== Phosphate carrier protein, mitochondrial (SLC25A3), Gallus gallus [A0A3S5ZPB7] ==

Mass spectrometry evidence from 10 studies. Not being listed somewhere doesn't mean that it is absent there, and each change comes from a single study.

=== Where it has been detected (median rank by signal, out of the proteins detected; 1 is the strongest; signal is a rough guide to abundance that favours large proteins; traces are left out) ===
  chondrogenic micromass culture  #130 of 5900 (1 study)
  brain  #200 of 6300 (1 study)
  midbrain  #270 of 5800 (1 study)
  liver  #230 of 3300 (2 studies, 56 to 400)
  bursa of Fabricius (Gallus gallus with Reticuloendotheliosis virus)  #440 of 5600 (1 study)
  DT40 cells  #530 of 5100 (2 studies, 430 to 620)
  embryonic fibroblasts  #490 of 2300 (1 study)

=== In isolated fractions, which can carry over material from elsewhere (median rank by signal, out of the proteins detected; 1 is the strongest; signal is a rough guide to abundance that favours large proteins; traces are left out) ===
  pectoralis major muscle, sarcoplasmic reticulum  #120 of 1700 (1 study)

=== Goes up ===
  day 15 vs day 1 of chondrogenic culture [chondrogenic micromass cultures from chicken embryonic limb bud chondroprogenitor cells]: 2× (n=3)
  day 6 vs day 1 of chondrogenic culture [chondrogenic micromass cultures from chicken embryonic limb bud chondroprogenitor cells]: 1.6× (n=3)